== dpa (DNA replication licensing factor MCM4) in Drosophila melanogaster ==

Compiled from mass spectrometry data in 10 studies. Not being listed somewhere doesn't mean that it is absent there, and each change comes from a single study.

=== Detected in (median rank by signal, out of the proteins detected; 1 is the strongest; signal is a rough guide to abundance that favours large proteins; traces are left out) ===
* preblastoderm embryo extract | #150 of 2500 (1 study)
* S2R+ cells | #440 of 4200 (1 study)
* S2 cells (Drosophila melanogaster with Cricket paralysis virus) | #470 of 1400 (1 study)
* S2 cells | #480 of 1400 (1 study)
* embryo | #740 of 1600 (1 study)
* whole body | #1200 of 3100 (1 study)
* prepupa | #3000 of 6900 (1 study)

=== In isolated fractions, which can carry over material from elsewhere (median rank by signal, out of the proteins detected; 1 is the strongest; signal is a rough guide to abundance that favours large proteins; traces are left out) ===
* ovarian somatic cells, chromatin | #110 of 690 (1 study)
* L2-4 cells, soluble nuclear extract | #630 of 3800 (1 study)
* embryo, nucleus | #650 of 3600 (1 study)
* L2-4 cells, chromatin | #680 of 3400 (1 study)
* L2-4 cells, membranes | #950 of 3900 (1 study)
* L2-4 cells, cytoplasm | #920 of 3300 (1 study)
* Kc167 cells, nucleus | #1000 of 3600 (1 study)